CTHT_0054290 (Inorganic pyrophosphatase), Chaetomium thermophilum

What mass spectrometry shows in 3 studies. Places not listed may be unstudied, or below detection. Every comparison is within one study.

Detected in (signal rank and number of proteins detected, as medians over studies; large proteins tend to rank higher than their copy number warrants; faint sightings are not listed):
cultured cells  no. 38 of 5000 (1 study)
mycelium  no. 130 of 3700 (1 study)

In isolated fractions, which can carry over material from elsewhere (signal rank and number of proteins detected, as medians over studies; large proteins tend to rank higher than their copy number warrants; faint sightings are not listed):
cultured cells, high-molecular-weight SEC fractions  no. 460 of 3000 (1 study)